## Sus scrofa APOC4 Apolipoprotein C-IV [A0A286ZPG0]

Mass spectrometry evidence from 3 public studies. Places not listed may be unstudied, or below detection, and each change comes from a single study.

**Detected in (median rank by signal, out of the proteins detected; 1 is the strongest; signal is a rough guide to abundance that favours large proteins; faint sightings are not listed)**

blood plasma | no. 120 of 1000 (1 study)
blood serum | no. 170 of 320 (1 study)

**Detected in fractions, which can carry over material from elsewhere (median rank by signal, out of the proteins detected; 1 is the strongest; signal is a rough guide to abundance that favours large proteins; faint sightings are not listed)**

blood plasma, depleted of abundant proteins | no. 260 of 1100 (1 study)

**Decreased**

blood plasma of female Yorkshire pigs depleted of abundant proteins, 36 h into the experiment | abdominal sepsis with early APRV vs sham laparotomy | 4.4x (n=4)